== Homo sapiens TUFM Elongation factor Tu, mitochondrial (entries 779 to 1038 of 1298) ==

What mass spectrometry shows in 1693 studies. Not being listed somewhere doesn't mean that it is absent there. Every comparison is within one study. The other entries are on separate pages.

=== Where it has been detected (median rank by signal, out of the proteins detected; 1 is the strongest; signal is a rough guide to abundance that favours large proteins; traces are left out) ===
* thoracic aorta	#520 of 6800 (1 study)
* gingival crevicular fluid (Homo sapiens with microbial community)	#310 of 2500 (1 study)
* neural progenitor cells	#410 of 4000 (6 studies, 270 to 640)
* esophageal epithelium	#320 of 2500 (1 study)
* visceral adipose tissue	#310 of 2300 (3 studies, 270 to 610)
* HFF-1 cells (Homo sapiens with Monkeypox virus)	#360 of 3000 (1 study)
* type 2 skeletal muscle fibers	#280 of 1900 (1 study)
* sonicate fluid	#340 of 2700 (1 study)
* MSTO-211H spheroids	#120 of 360 (1 study)
* SNU-387 cells	#520 of 6300 (2 studies, 410 to 640)
* maternal-fetal contact region	#240 of 1200 (1 study)
* dermal fibroblasts	#500 of 5300 (10 studies, middle half 340 to 670)
* colon submucosa/wall	#370 of 3000 (1 study)
* glomeruli	#280 of 1600 (3 studies, 180 to 280)
* bone marrow stromal cells	#370 of 2800 (2 studies, 350 to 380)
* RT-112 cells	#350 of 2600 (2 studies, 170 to 540)
* WI-38 cells	#350 of 2500 (1 study)
* amygdala	#290 of 1700 (1 study)
* glomerulus	#290 of 1600 (6 studies, 140 to 470)
* platelets	#400 of 3100 (7 studies, 360 to 620)
* HCC38 cells	#220 of 960 (1 study)
* gingival fibroblasts (Homo sapiens with Human alphaherpesvirus 1)	#520 of 5200 (1 study)
* meningioma	#240 of 1100 (3 studies, 140 to 240)
* myoblasts (Homo sapiens with Zika virus)	#420 of 3300 (1 study)
* embryo	#250 of 1200 (1 study)
* fibroblastic foci	#330 of 2000 (2 studies, 270 to 390)
* bone marrow mesenchymal progenitor cells	#430 of 3500 (1 study)
* 786-O cells	#300 of 1600 (3 studies, 140 to 350)
* mature scar	#280 of 1400 (1 study)
* stem cell-derived islets	#510 of 4700 (1 study)
* gastric tumor stroma	#300 of 1500 (1 study)
* skin dermal-epidermal junction	#230 of 920 (1 study)
* endometrial stromal cells	#270 of 1300 (1 study)
* SCaBER cells	#560 of 5400 (1 study)
* white matter	#340 of 2000 (6 studies, 170 to 640)
* mature monocyte-derived dendritic cells (Homo sapiens with human herpesvirus 1)	#480 of 3800 (1 study)
* oral squamous cell carcinoma tissue	#320 of 1700 (1 study)
* cerebral arteries	#160 of 430 (1 study)
* HCT-15 cells	#610 of 5900 (2 studies, 240 to 980)
* subcutaneous adipose tissue	#440 of 3100 (4 studies, 340 to 570)
* dental plaque (microbial community with Homo sapiens)	#400 of 2500 (1 study)
* mature monocyte-derived dendritic cells	#490 of 3800 (1 study)
* cytotrophoblast progenitor cells	#440 of 2900 (1 study)
* iPSC-derived cardioids	#550 of 4600 (1 study)
* mammary xenograft tumor (Homo sapiens with Mus musculus)	#740 of 8100 (1 study)
* dermis	#390 of 2300 (3 studies, 220 to 500)
* coronary artery	#250 of 880 (1 study)
* blood platelets	#430 of 2600 (4 studies, 290 to 540)
* epidermis	#370 of 1900 (5 studies, 210 to 440)
* carotid atherosclerotic plaque	#470 of 3000 (2 studies, 330 to 600)
* lung fibroblasts on scaffold	#170 of 390 (1 study)
* BEAS-2B cells	#440 of 2500 (3 studies, 300 to 630)
* trigeminal ganglion	#420 of 2300 (1 study)
* HEK293T cells (Homo sapiens with Human immunodeficiency virus 2)	#250 of 810 (1 study)
* hepatocyte-like cells	#500 of 3300 (1 study)
* iPSC-derived skeletal muscle cells	#300 of 1200 (1 study)
* pancreatic tumor stroma	#390 of 1900 (1 study)
* coronary artery smooth muscle cells	#540 of 3600 (2 studies, 400 to 680)
* articular chondrocytes	#580 of 4000 (2 studies, 280 to 870)
* MRC-5 cells	#540 of 3500 (3 studies, 320 to 1000)
* blood neutrophils	#540 of 3500 (10 studies, middle half 390 to 720)
* iPSC-derived neural stem cells (Homo sapiens with Zika virus)	#360 of 1500 (1 study)
* gingiva	#350 of 1400 (1 study)
* aortic valve	#580 of 3800 (1 study)
* hESC-derived organoids	#800 of 7200 (1 study)
* iPSC-derived neural stem cells (Homo sapiens with Dengue virus)	#370 of 1500 (1 study)
* neutrophils	#520 of 2900 (5 studies, 420 to 1100)
* ovary	#580 of 3600 (2 studies, 470 to 690)
* skin	#420 of 1900 (16 studies, middle half 350 to 470)
* bile duct	#510 of 2800 (2 studies)
* lymph node	#440 of 2000 (1 study)
* appendix	#440 of 2000 (1 study)
* iPSC-derived neural stem cells	#380 of 1500 (1 study)
* mammary gland	#310 of 950 (1 study)
* SiHa cells	#380 of 1400 (1 study)
* hair shaft	#210 of 440 (1 study)
* circulating osteoprogenitor cells	#540 of 2900 (1 study)
* skeletal muscle organoids	#310 of 920 (1 study)
* HFF cells infected with parasites (Toxoplasma gondii with Homo sapiens)	#650 of 4000 (1 study)
* foreskin fibroblasts	#560 of 3000 (3 studies, 250 to 710)
* meninges	#550 of 2800 (2 studies, 380 to 710)
* intestine	#510 of 2400 (2 studies, 380 to 640)
* dental pulp	#320 of 870 (1 study)
* hepatic progenitor cells	#630 of 3400 (1 study)
* TIG-3 cells	#910 of 6700 (1 study)
* WM989-A6-G3 cells	#190 of 280 (1 study)
* sperm	#580 of 2600 (9 studies, middle half 400 to 690)
* mitral valve	#490 of 1900 (2 studies, 430 to 560)
* uterosacral ligament	#360 of 870 (1 study)
* melanoma tumor	#650 of 2700 (1 study)
* infrarenal aorta	#600 of 2300 (1 study)
* MDA-MB-231-LM2 cells	#940 of 5600 (1 study)
* medulla oblongata	#690 of 2900 (1 study)
* kidney stone	#260 of 400 (1 study)
* vestibular schwannoma	#310 of 530 (1 study)
* C-33 A cells	#500 of 1400 (1 study)
* intracranial artery	#280 of 420 (1 study)
* red blood cells	#320 of 550 (1 study)
* placenta	#560 of 1600 (3 studies, 330 to 690)
* carotid artery	#660 of 2200 (1 study)
* cultured adipocytes	#1100 of 6000 (1 study)
* sural nerve	#440 of 920 (1 study)
* thrombus	#610 of 1800 (2 studies, 440 to 780)
* intervertebral disc	#550 of 1400 (1 study)
* cervix	#320 of 460 (1 study)
* blood	#880 of 3400 (1 study)
* amnion	#710 of 2100 (1 study)
* 3D intestinal model (Homo sapiens with Entamoeba histolytica)	#560 of 1200 (1 study)
* leukocytes	#470 of 880 (1 study)
* neural retina	#460 of 810 (1 study)
* dermal interstitial fluid	#580 of 1300 (1 study)
* femoral artery	#1000 of 3600 (1 study)
* HEK293T cells (Homo sapiens with Human immunodeficiency virus 1)	#490 of 800 (1 study)
* arterial media	#460 of 670 (1 study)
* saliva	#590 of 1100 (2 studies, 580 to 600)
* seminal vesicle	#820 of 1800 (1 study)
* 3D intestinal model	#630 of 1100 (1 study)
* spinal cord	#560 of 820 (1 study)
* mural thrombus	#810 of 1700 (1 study)
* stratum corneum	#1200 of 3500 (1 study)
* low-grade serous ovarian cancer cells	#1200 of 3400 (1 study)
* anus	#1100 of 2600 (1 study)
* epiretinal membrane	#740 of 1200 (1 study)
* lymph node perfusate	#870 of 1500 (1 study)
* upper respiratory tract swabs (Homo sapiens with Severe acute respiratory syndrome coronavirus 2)	#790 of 1200 (1 study)
* LM2 cells	#2100 of 7400 (1 study)
* tear fluid	#1300 of 2800 (4 studies, 800 to 1700)
* outer annulus fibrosus	#960 of 1500 (1 study)
* uterine fluid	#1200 of 2400 (1 study)
* ocular surface	#1000 of 1600 (1 study)
* semen	#1100 of 1800 (1 study)
* spleen	#1600 of 3200 (1 study)

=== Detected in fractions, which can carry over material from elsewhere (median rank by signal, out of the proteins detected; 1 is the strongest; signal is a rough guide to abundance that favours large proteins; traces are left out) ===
* cerebral cortex, sarkosyl-insoluble fraction	#9 of 1800 (1 study)
* HEK293T cells, mitochondria	#12 of 2800 (3 studies, 10 to 29)
* SH-SY5Y cells, mitochondria	#14 of 3000 (1 study)
* brain, sarkosyl-insoluble fraction	#13 of 2500 (1 study)
* HEK293 cells, mitochondria	#20 of 2900 (7 studies, 9 to 51)
* kidney tubulointerstitium, extracellular matrix-enriched fraction	#19 of 1500 (1 study)
* RPMI 8226 cells, cell surface	#28 of 2900 (2 studies, 20 to 35)
* HCT116 cells, mitochondria	#22 of 1900 (2 studies, 3 to 42)
* U2OS cells, mitochondrial membranes	#32 of 3600 (1 study)
* K562 cells, mitochondria soluble fraction	#25 of 2200 (1 study)
* K562 cells, mitochondria	#31 of 3100 (1 study)
* AMO-1 cells, cell surface	#30 of 2600 (3 studies, 29 to 89)
* MCF-12F cells, mitochondria	#28 of 2100 (1 study)
* cerebral cortex, insoluble fraction	#22 of 1200 (1 study)
* T47D cells, mitochondria	#34 of 2100 (1 study)
* U2OS cells, mitochondria	#35 of 2100 (1 study)
* HAP1 cells, mitochondria	#41 of 2700 (1 study)
* angular gyrus, sarkosyl-insoluble fraction	#68 of 7500 (1 study)
* BV-173 cells, cell surface	#40 of 2500 (1 study)
* U2OS cells, SDS-insoluble fraction	#26 of 1000 (1 study)
* K562 cells, lysosomal insoluble fraction	#51 of 3600 (1 study)
* U2OS cells, mitochondria-enriched membranes	#53 of 3900 (1 study)
* PC-3 cells, membranes	#59 of 4600 (1 study)
* MCF7 cells, nucleus	#28 of 980 (1 study)
* myeloma plasma cells, cell surface	#41 of 2000 (1 study)
* H1299 cells, nuclear inclusions	#54 of 3300 (1 study)
* L363 cells, cell surface	#51 of 3000 (1 study)
* ARH-77 cells, cell surface	#48 of 2500 (1 study)
* MIA PaCa-2 cells, soluble fraction	#43 of 2000 (1 study)
* fibroblasts, mitochondria	#47 of 2300 (1 study)
* substantia nigra, synaptosomes	#32 of 1100 (1 study)
* umbilical vein endothelial cells, mitochondria	#56 of 2900 (1 study)
* BEL-1 cells, cell surface	#50 of 2300 (1 study)
* RS4;11 cells, cell surface	#54 of 2600 (1 study)
* metastatic melanoma tissue, extracellular vesicles	#84 of 6000 (1 study)
* iPSC-derived cortical neurons, insoluble fraction	#62 of 3200 (1 study)
* MOLM-13 cells, mitochondria	#50 of 2100 (1 study)
* K562 cells, lysosomes	#67 of 3700 (1 study)
* HD-MB03 cells, nucleus	#51 of 2200 (1 study)
* HEK293F cells, microsomes	#68 of 3500 (1 study)
* MM.1S cells, cell surface	#65 of 2900 (1 study)
* glomerulus, extracellular matrix-enriched fraction	#40 of 1100 (1 study)
* activated naive B cells, membranes	#21 of 290 (1 study)
* MCF7 cells, membrane and organelle fraction	#53 of 1800 (1 study)
* HEK293 cells, soluble fraction	#84 of 4300 (1 study)
* fibroblasts, mitochondria-enriched membranes	#73 of 3100 (1 study)
* kidney organoids, cellular fraction	#87 of 4100 (1 study)
* HepG2 cells, mitochondria	#56 of 1700 (1 study)
* KOPN-8 cells, cell surface	#64 of 2100 (1 study)
* NCCIT cells, membranes	#81 of 3400 (1 study)
* liver, RIPA-insoluble fraction	#55 of 1600 (1 study)
* glioblastoma cells, mitochondria-associated membranes	#120 of 7500 (1 study)
* CD138+ myeloma plasma cells, cell surface	#32 of 510 (1 study)
* retinal pigment epithelium, mitochondria-enriched fraction	#91 of 4100 (1 study)
* K562 cells, NP-40-soluble fraction	#100 of 5400 (1 study)
* EBV B lymphoblastoid cells, cell surface	#75 of 2700 (1 study)
* MIA PaCa-2 cells, membranes	#69 of 2300 (1 study)
* HEK293 cells, nucleoplasm	#88 of 3700 (2 studies, 43 to 130)
* HCT116 cells, nucleus	#87 of 3500 (3 studies, 67 to 200)
* engineered vascular tissue, ECM-enriched extract (guanidine)	#130 of 7800 (1 study)
* MIA PaCa-2 cells, cell surface	#56 of 1300 (1 study)
* activated naive B cells, organelles	#34 of 470 (1 study)
* C-33 A cells, cytoplasm	#75 of 2300 (1 study)
* SEM cells, cell surface	#79 of 2400 (1 study)
* MDA-MB-231 cells, membranes	#110 of 4300 (1 study)
* spinal cord, insoluble fraction	#46 of 690 (1 study)
* fibroblasts, organelles	#140 of 6700 (1 study)
* LAPC-4 cells, extracellular vesicles	#130 of 5600 (1 study)
* kidney organoids, extracellular matrix	#110 of 3500 (1 study)
* HCT116 cells, membranes	#100 of 3100 (2 studies, 92 to 110)
* iPSC-derived motor neurons, synaptosomes	#110 of 3300 (1 study)
* TOM-1 cells, cell surface	#92 of 2300 (1 study)
* 16HBE14o- cells, microvesicles	#120 of 3800 (1 study)
* cerebral cortex, synaptoneurosomes	#150 of 5400 (1 study)
* SH-SY5Y cells, cell surface	#97 of 2300 (1 study)
* fibroblasts, organelles (Homo sapiens with Murine respirovirus)	#180 of 6700 (1 study)
* MDA-MB-231 cells, mitochondria	#98 of 2100 (1 study)
* SUP-B15 cells, cell surface	#100 of 2300 (1 study)
* HEK293T cells, mitoribosomes	#55 of 580 (1 study)
* KE-37 cells, centrosomes	#130 of 3000 (1 study)
* HEK293T cells, FUS droplets	#120 of 2400 (1 study)
* induced pluripotent stem cells, mitochondria-enriched membranes	#140 of 3300 (1 study)
* stomach, ultrafiltrate below 10 kDa	#100 of 1700 (1 study)
* spinal cord, synaptoneurosomes	#190 of 5500 (1 study)
* substantia nigra pars compacta, neuromelanin granules	#89 of 1200 (1 study)
* foreskin fibroblasts, cytoplasm	#210 of 5900 (1 study)
* Caco-2 cells, membranes	#140 of 2600 (1 study)
* umbilical vein endothelial cells, mitochondria (Homo sapiens with Acinetobacter baumannii)	#140 of 2600 (1 study)
* HEK293T cells, lysosomes	#140 of 2700 (1 study)
* IMR-90 cells, insoluble fraction	#230 of 7300 (1 study)
* HEK293F cells, cytoplasm	#210 of 5700 (1 study)
* fibroblasts, nucleus	#230 of 6600 (1 study)
* engineered vascular tissue, soluble extract	#250 of 8100 (1 study)
* PANC-1 cells, cell surface	#110 of 1400 (1 study)
* brain white matter, myelin	#190 of 4600 (1 study)
* trophectoderm stem cells, cell surface	#91 of 1000 (1 study)
* HEK293 cells, exported nanoparticle-condensate complexes	#140 of 2500 (1 study)
* NCI-H358 tumoroids, extracellular matrix extract	#150 of 2500 (1 study)
* OMM2.5 cells, extracellular vesicles	#120 of 1600 (1 study)
* REH cells, cell surface	#140 of 2300 (1 study)
* K562 cells, mitochondria insoluble fraction	#160 of 2700 (1 study)
* cerebral cortex, microvessels	#240 of 6100 (1 study)
* DOK cells, migrasomes	#140 of 2300 (1 study)
* stomach, ultrafiltrate fraction (<10 kDa)	#62 of 410 (1 study)
* plasma cells, cell surface	#190 of 3500 (1 study)
* liver, low-speed pellet	#190 of 3600 (1 study)
* trophectoderm stem cells, nanovesicles	#140 of 2100 (1 study)
* adipocytes, mitochondria	#140 of 2000 (1 study)
* HCT116 cells, cytoplasm	#180 of 3000 (2 studies, 130 to 220)
* SK-N-AS cells, plasma membrane	#210 of 4400 (1 study)
* N/TERT keratinocytes, cell surface	#170 of 2800 (1 study)
* brain, extracellular matrix	#120 of 1200 (1 study)
* cerebellum, extracellular matrix	#66 of 390 (1 study)
* SHEP21N cells, membranes	#190 of 3200 (1 study)
* fetal cortex cerebroids, soluble ECM fraction	#180 of 2800 (1 study)
* fibroblasts, nucleus (Homo sapiens with Murine respirovirus)	#280 of 6600 (1 study)
* angular gyrus, Sarkosyl-soluble fraction	#220 of 4000 (1 study)
* KG-1a cells, SMA-resistant membranes	#180 of 2700 (1 study)
* skeletal muscle, mitochondria-enriched fraction	#110 of 1100 (1 study)
* MDS-L cells, nucleus	#170 of 2400 (1 study)
* U2OS cells, nucleus	#200 of 3100 (1 study)
* omentum, extracellular matrix	#97 of 730 (1 study)
* BEAS-2B cells, cytoplasm	#230 of 3800 (1 study)
* substantia nigra, neuromelanin granules	#160 of 1800 (1 study)
* T128 cells, cell surface	#200 of 2800 (1 study)
* pancreatic stellate cells, cell surface	#160 of 1800 (1 study)
* fetal cortex cerebroids, cellular CHAPS-soluble fraction	#200 of 2700 (1 study)
* gastric mucus, mucus	#130 of 970 (1 study)